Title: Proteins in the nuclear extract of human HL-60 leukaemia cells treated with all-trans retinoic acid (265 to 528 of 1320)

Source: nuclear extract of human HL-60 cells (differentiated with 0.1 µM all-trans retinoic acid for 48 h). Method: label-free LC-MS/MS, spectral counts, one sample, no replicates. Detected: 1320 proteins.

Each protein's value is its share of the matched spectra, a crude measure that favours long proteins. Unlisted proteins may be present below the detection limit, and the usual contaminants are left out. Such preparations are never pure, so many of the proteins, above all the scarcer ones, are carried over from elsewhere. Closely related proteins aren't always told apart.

Gene	Abundance (%)	Usual location
FTSJ3	0.1	nucleus and nucleolus
NSUN2	0.1	nucleus and nucleolus
YARS1	0.1	cytoplasm and nucleus
STRN	0.1	cytoplasm and membrane
EIF3C	0.1	cytoplasm
PUF60	0.1	nucleus
LARS1	0.1	cytoplasm
SIPA1	0.1	nucleus and cytoplasm
KTN1	0.097	endoplasmic reticulum
PPP1R9B	0.097	cytoplasm and cytoskeleton
VASP	0.097	cytoplasm and cytoskeleton
RPL12	0.097	cytoplasm
HNRNPH2	0.097	nucleus and nucleoplasm
RPL18A	0.097	cytoplasm
XRN2	0.097	nucleus and nucleolus
U2AF2	0.097	nucleus
HNRNPAB	0.097	nucleus and cytoplasm
SMU1	0.097	cytoplasm and nucleus
EIF4G2	0.097	
TAGLN2	0.097	
NUP155	0.097	nucleus and nuclear pore complex
NUP93	0.097	nucleus and nuclear pore complex
CORO7	0.097	Golgi and cytoplasmic vesicle
POLR2B	0.097	nucleus
CCAR2	0.097	nucleus and cytoplasm
UBAP2L	0.097	nucleus and chromosome
HDAC1	0.097	nucleus
GLUD1	0.097	mitochondrion and endoplasmic reticulum
RSL1D1	0.097	nucleus and nucleolus
SRSF9	0.097	nucleus
NUP62	0.097	nucleus and nuclear pore complex
FLOT1	0.097	cell membrane and endosome
U2SURP	0.097	nucleus
LMNB2	0.097	nucleus
RPL23A	0.091	cytoplasm and nucleus
COX6B1	0.091	mitochondrion
ACTC1	0.091	cytoplasm and cytoskeleton
RPS21	0.091	cytoplasm and cytosol
SRSF7	0.091	nucleus and cytoplasm
ACTL6A	0.091	nucleus
HP1BP3	0.091	nucleus and chromosome
NPM3	0.091	nucleus and nucleolus
POLDIP3	0.091	nucleus and cytoplasm
MPHOSPH10	0.091	nucleus and nucleolus
ILF2	0.091	nucleus and nucleolus
RPRD1B	0.091	nucleus
SAFB	0.091	nucleus
DDX24	0.091	cytoplasm and nucleus
ATP5F1A	0.091	mitochondrion and cell membrane
EIF4A3	0.091	nucleus and cytoplasm
GEMIN5	0.091	nucleus and nucleoplasm
RPRD2	0.091	
PPP1R8	0.091	nucleus and cytoplasm
LONP1	0.091	mitochondrion
KARS1	0.091	cytoplasm and cytosol
DNM2	0.091	cytoplasm and cytoskeleton
LIG3	0.091	mitochondrion and nucleus
P4HB	0.091	endoplasmic reticulum and melanosome
RPS15A	0.091	cytoplasm and nucleus
EDC4	0.091	cytoplasm and p-body
PFN1	0.084	cytoplasm and cytoskeleton
AIFM1	0.084	mitochondrion and cytoplasm
TCP1	0.084	cytoplasm and cytosol
EIF2S3	0.084	cytoplasm and cytosol
IARS1	0.084	cytoplasm and cytosol
EIF3B	0.084	cytoplasm and stress granule
ARPC1B	0.084	cytoplasm and cytoskeleton
RPL6	0.084	cytoplasm and cytosol
EIF2S2	0.084	cytoplasm and cytosol
NKRF	0.084	nucleus and nucleolus
RPS19	0.084	cytoplasm and nucleus
USP10	0.084	cytoplasm and nucleus
RRP8	0.084	nucleus and nucleolus
DAZAP1	0.084	cytoplasm and nucleus
GTPBP4	0.084	nucleus and nucleolus
SUB1	0.084	nucleus
CORO1C	0.084	cell membrane and cell projection
GNB2	0.084	cytoplasm and perinuclear region
FIP1L1	0.084	nucleus
WDR43	0.084	nucleus and nucleolus
RPS12	0.084	cytoplasm and nucleus
SNRPB	0.084	cytoplasm and cytosol
SERBP1	0.084	cytoplasm and nucleus
RALY	0.084	nucleus
API5	0.084	nucleus and cytoplasm
PRPF31	0.084	nucleus and cajal body
TARDBP	0.084	nucleus and cytoplasm
CHERP	0.084	cytoplasm and perinuclear region
SNW1	0.084	nucleus
RBM10	0.084	nucleus
NUP107	0.084	nucleus and nuclear pore complex
HNRNPH3	0.084	nucleus
CAT	0.084	peroxisome
ATP6V1A	0.084	cytoplasm and cytosol
RPL9	0.078	cytoplasm
G3BP2	0.078	cytoplasm and stress granule
ARPC2	0.078	cytoplasm and cytoskeleton
BUB3	0.078	nucleus and chromosome
CPSF1	0.078	nucleus and nucleoplasm
MDH2	0.078	mitochondrion
EIF5A	0.078	cytoplasm and nucleus
SNU13	0.078	nucleus and nucleolus
POTEF	0.078	cytoplasm and cell cortex
PABPN1	0.078	nucleus and cytoplasm
BOP1	0.078	nucleus and nucleolus
RTRAF	0.078	nucleus and cytoplasm
PAF1	0.078	nucleus
AIMP1	0.078	nucleus and cytoplasm
RPL10A	0.078	cytoplasm
RPS18	0.078	cytoplasm
SNRPA	0.078	nucleus
ACTN1	0.078	cytoplasm and cytoskeleton
MARS1	0.078	cytoplasm and cytosol
PSPC1	0.078	nucleus and nucleolus
ZC3H18	0.078	nucleus
DNTTIP2	0.078	nucleus and nucleolus
RPS11	0.078	cytoplasm and nucleus
SF1	0.078	nucleus
HNRNPA0	0.078	nucleus
LYN	0.078	cell membrane and nucleus
RBM27	0.078	cytoplasm and nucleus
PPP1CC	0.078	cytoplasm and nucleus
CCT5	0.078	cytoplasm and cytoskeleton
NFATC2	0.078	cytoplasm and nucleus
TWF2	0.078	cytoplasm and cytoskeleton
RAVER1	0.078	nucleus and cytoplasm
LRRC59	0.078	microsome membrane and endoplasmic reticulum
NSUN5	0.078	nucleus and nucleolus
DDX52	0.078	nucleus and nucleolus
RAD21	0.078	nucleus and chromosome
CTR9	0.078	nucleus
KRI1	0.078	
HSPH1	0.078	cytoplasm
PHB2	0.078	mitochondrion and cytoplasm
CCT7	0.078	cytoplasm
XAB2	0.078	nucleus
PDS5B	0.078	nucleus
UQCRC2	0.078	mitochondrion
HADHA	0.078	mitochondrion
CCT3	0.078	cytoplasm
USP39	0.078	nucleus
RBBP7	0.071	nucleus
BCAS2	0.071	nucleus and nucleolus
RPS5	0.071	cytoplasm and nucleus
DDX27	0.071	nucleus and nucleolus
THOC2	0.071	nucleus and cytoplasm
LARP1	0.071	cytoplasm and cytoplasmic granule
ALDH18A1	0.071	mitochondrion
NDUFS1	0.071	mitochondrion
RPL10	0.071	cytoplasm
PCNA	0.071	nucleus
EIF3G	0.071	cytoplasm and nucleus
CSDE1	0.071	cytoplasm and stress granule
CDK11B	0.071	cytoplasm and nucleus
ZC3H4	0.071	chromosome
STOML2	0.071	cell membrane and mitochondrion
EVL	0.071	cytoplasm and cytoskeleton
GLYR1	0.071	nucleus and chromosome
CPSF6	0.071	nucleus and nucleoplasm
SRSF5	0.071	nucleus
ZRANB2	0.071	nucleus
PRDX1	0.071	cytoplasm and melanosome
RPL27	0.071	cytoplasm and cytosol
NUP205	0.071	nucleus and nuclear pore complex
KRR1	0.071	nucleus and nucleolus
IGF2BP3	0.071	nucleus and cytoplasm
TFRC	0.071	cell membrane and melanosome
ATP5F1B	0.071	mitochondrion
CAPZA1	0.071	cytoplasm and cytoskeleton
YWHAZ	0.071	cytoplasm and melanosome
CTBP1	0.071	cytoplasm and nucleus
PRP4K	0.071	nucleus and chromosome
LDHA	0.071	cytoplasm
MDC1	0.071	nucleus and chromosome
FKBP15	0.071	cytoplasm and cell projection
CPSF7	0.071	nucleus and cytoplasm
SMARCC2	0.071	nucleus
RAD50	0.071	nucleus and chromosome
RRP7A	0.071	nucleus and nucleolus
GSN	0.071	cytoplasm and cytoskeleton
GRK2	0.071	cytoplasm and cell membrane
RPS9	0.071	cytoplasm and nucleus
RAE1	0.071	cytoplasm and nucleus
SF3B6	0.071	nucleus
IK	0.071	nucleus and nucleoplasm
AQR	0.071	nucleus and nucleoplasm
TCOF1	0.071	nucleus and nucleolus
UTP4	0.071	nucleus and nucleolus
SIN3A	0.071	nucleus and nucleolus
ILKAP	0.071	cytoplasm
SRSF11	0.071	nucleus
DHX16	0.071	nucleus and nucleoplasm
CPSF2	0.065	nucleus
COX5B	0.065	mitochondrion
TBL2	0.065	
PPIE	0.065	nucleus
SRRM1	0.065	nucleus
SSBP1	0.065	mitochondrion
YBX1	0.065	cytoplasm and nucleus
RPL11	0.065	nucleus and nucleolus
KHDRBS1	0.065	nucleus and cytoplasm
H1-2	0.065	nucleus and chromosome
WDR46	0.065	nucleus and nucleolus
STIP1	0.065	cytoplasm and nucleus
FEN1	0.065	nucleus and nucleolus
MSH2	0.065	nucleus and chromosome
ACTR2	0.065	cytoplasm and cytoskeleton
CYCS	0.065	mitochondrion
RPL36	0.065	cytoplasm and cytosol
RBM19	0.065	nucleus and nucleolus
STRAP	0.065	cytoplasm and nucleus
AK2	0.065	mitochondrion
CSNK2A1	0.065	nucleus
TRIM25	0.065	cytoplasm and stress granule
PLEC	0.065	cytoplasm and cytoskeleton
ZNF326	0.065	nucleus
WDR36	0.065	nucleus and nucleolus
SYMPK	0.065	cytoplasm and cytoskeleton
RBM15	0.065	nucleus and nucleoplasm
NUP85	0.065	nucleus and nuclear pore complex
PRRC2C	0.065	cytoplasm and stress granule
RBM17	0.065	nucleus
CWC27	0.065	nucleus
SRSF6	0.065	nucleus
SET	0.065	cytoplasm and cytosol
TUFM	0.065	mitochondrion
UBA1	0.065	cytoplasm and mitochondrion
ATP6V1B2	0.065	apical cell membrane and melanosome
EIF3J	0.065	cytoplasm
RAN	0.065	nucleus and cytoplasm
NIFK	0.065	nucleus and nucleolus
FUBP3	0.065	nucleus
VDAC3	0.065	mitochondrion and membrane
NUDT21	0.065	nucleus and cytoplasm
CDC73	0.065	nucleus
HSD17B10	0.065	mitochondrion
FUBP1	0.065	nucleus
EIF2S1	0.058	cytoplasm and stress granule
FASN	0.058	cytoplasm and melanosome
SMARCA4	0.058	nucleus
COX5A	0.058	mitochondrion
RPS20	0.058	cytoplasm
TIAL1	0.058	nucleus and cytoplasm
ABCE1	0.058	cytoplasm and mitochondrion
RPS28	0.058	cytoplasm and cytosol
RPL30	0.058	cytoplasm
LBR	0.058	nucleus and endoplasmic reticulum
AKAP8	0.058	nucleus and nucleolus
CBX3	0.058	nucleus
PLRG1	0.058	nucleus
RPN2	0.058	endoplasmic reticulum
FXR1	0.058	cytoplasm and cytoplasmic ribonucleoprotein granule
SNRPD1	0.058	cytoplasm and cytosol
DBN1	0.058	cytoplasm and cell projection
RRS1	0.058	nucleus and nucleolus
PLCB2	0.058	
DNAJC8	0.058	nucleus
TPT1	0.058	cytoplasm
RPS23	0.058	cytoplasm and cytosol
U2AF1	0.058	nucleus
H1-10	0.058	nucleus and chromosome
EBNA1BP2	0.058	nucleus and nucleolus
SF3A2	0.058	nucleus
HMGA1	0.058	nucleus and chromosome